Rattus norvegicus Sideroflexin-1 (Sfxn1)

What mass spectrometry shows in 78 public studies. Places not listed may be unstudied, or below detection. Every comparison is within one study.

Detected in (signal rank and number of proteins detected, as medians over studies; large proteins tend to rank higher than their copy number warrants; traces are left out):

- kidney tubules	no. 110 of 5900 (1 study)
- glomerulus	no. 150 of 6200 (1 study)
- medial amygdala	no. 350 of 4500 (1 study)
- R28 cells	no. 390 of 4200 (1 study)
- cerebral cortex	no. 420 of 3900 (1 study)
- cultured neuronal cells	no. 530 of 6300 (1 study)
- kidney	no. 440 of 4000 (6 studies, 200 to 600)
- cerebellum molecular layer	no. 550 of 5100 (1 study)
- primary hepatocytes	no. 380 of 2200 (1 study)
- cortical neurons	no. 520 of 3300 (2 studies, 470 to 570)
- liver	no. 520 of 3300 (13 studies, middle half 340 to 760)
- bone marrow mesenchymal stromal cells	no. 800 of 7300 (1 study)
- cerebellar white matter	no. 670 of 4900 (1 study)
- hippocampus	no. 670 of 4200 (10 studies, middle half 360 to 700)
- blood	no. 400 of 1400 (1 study)
- spinal cord	no. 850 of 5500 (4 studies, 630 to 1300)
- heart primordium	no. 1100 of 7200 (1 study)
- neocortex	no. 740 of 3300 (1 study)
- liver microtissues	no. 420 of 880 (1 study)
- biotube graft	no. 580 of 1600 (1 study)
- lateral septum	no. 970 of 3800 (1 study)
- brain	no. 910 of 3100 (6 studies, 560 to 2100)
- C6 cells	no. 620 of 1300 (1 study)
- frontal cortex	no. 1300 of 5800 (2 studies, 770 to 1800)
- spinal dorsal horn	no. 710 of 1700 (1 study)
- nucleus accumbens	no. 1400 of 5900 (2 studies, 740 to 2100)
- PC12 cells	no. 1100 of 3600 (1 study)
- trigeminal ganglion	no. 1500 of 4800 (1 study)
- submandibular gland	no. 1500 of 4700 (1 study)
- cardiomyocyte-neuron co-culture	no. 1100 of 2500 (1 study)
- primitive heart tube	no. 1800 of 7100 (1 study)
- cochlea	no. 980 of 2000 (1 study)
- neurointermediate lobe of pituitary	no. 2000 of 7400 (2 studies, 1900 to 2000)
- astrocytes	no. 1500 of 3700 (1 study)
- lung	no. 2200 of 7600 (2 studies, 1800 to 2600)
- atrial cardiomyocytes	no. 1700 of 4400 (1 study)
- cardiac fibroblasts	no. 1400 of 2800 (1 study)
- medial prefrontal cortex	no. 1800 of 4500 (1 study)
- oligodendrocyte precursor cells	no. 1900 of 3400 (1 study)
- spleen	no. 1700 of 2600 (1 study)
- cardiomyocytes	no. 2100 of 4000 (3 studies, 1500 to 2400)
- testis	no. 2000 of 3100 (3 studies, 1800 to 2600)
- heart	no. 2800 of 5500 (2 studies, 2800 to 2900)
- thymus	no. 2500 of 3800 (1 study)
- Sertoli cells	no. 2800 of 4400 (1 study)
- right ventricle	no. 3500 of 5300 (1 study)
- left atrium	no. 3800 of 5600 (1 study)
- right atrium	no. 3900 of 5700 (1 study)

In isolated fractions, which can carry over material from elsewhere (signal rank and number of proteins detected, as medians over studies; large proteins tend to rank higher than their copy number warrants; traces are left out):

- kidney, mitochondria	no. 24 of 810 (1 study)
- L6 myoblasts, membranes	no. 430 of 6200 (1 study)
- prefrontal cortex, synaptosomes	no. 240 of 1800 (1 study)
- striatum, membranes	no. 380 of 2400 (1 study)
- hippocampus, synaptoneurosomes	no. 690 of 3800 (1 study)
- cultured neurons, membranes	no. 540 of 2300 (1 study)
- liver, microsomes	no. 990 of 5400 (1 study)
- frontal cortex, synaptosomes	no. 1400 of 6700 (1 study)

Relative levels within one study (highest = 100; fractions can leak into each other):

- kidney 100, liver 53, brain 52, spleen 10, down to lung 5
- kidney 100, skeletal muscle 11, testis 9, lung 9
- kidney 100, liver 55, brain 48, testis 15
- angiotumoroids 100, microvascular fragment spheroids 55, tumor cell spheroids 32

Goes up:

- angiotumoroid (tumor cells plus microvascular fragments) vs tumor cell spheroid, in angiotumoroids of primary rat breast tumor cells co-cultured with adipose-derived microvascular fragments in low-attachment culture vs spheroids of primary rat breast tumor cells grown in low-attachment culture: 2.7x (n=4)
- angiotumoroid (tumor cells plus microvascular fragments) vs microvascular fragment spheroid, in angiotumoroids of primary rat breast tumor cells co-cultured with adipose-derived microvascular fragments in low-attachment culture vs spheroids of rat adipose-derived microvascular fragments grown in low-attachment culture: 1.8x (n=4)
- Tbx18 transduction vs GFP transduction, in neonatal rat ventricular myocytes in culture: 2.5x (n=5)

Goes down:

- 3 days of differentiation vs undifferentiated myoblasts, in membrane-enriched fraction of rat L6 myoblast cell line differentiated into myotubes: 1.6x (n=3)
- 7-day myotubes vs undifferentiated myoblasts, in membrane-enriched fraction of rat L6 myoblast cell line differentiated into myotubes: 2.1x (n=3)

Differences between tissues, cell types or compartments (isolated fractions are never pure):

- kidney vs lung, in Rattus norvegicus: 19x higher (n=8, technical repeats)
- kidney vs liver, in Rattus norvegicus: 1.5x higher (n=3)
- lung vs kidney, in Rattus norvegicus: 11x lower (n=4)
- leg muscle vs kidney, in Rattus norvegicus: 8.8x lower (n=4)
- testis vs liver, both fresh frozen, in Rattus norvegicus: 6.6x lower (n=4)
- testis vs kidney, in Rattus norvegicus: 10x lower (n=4)
- testis vs liver, in Rattus norvegicus: 3x lower (n=3)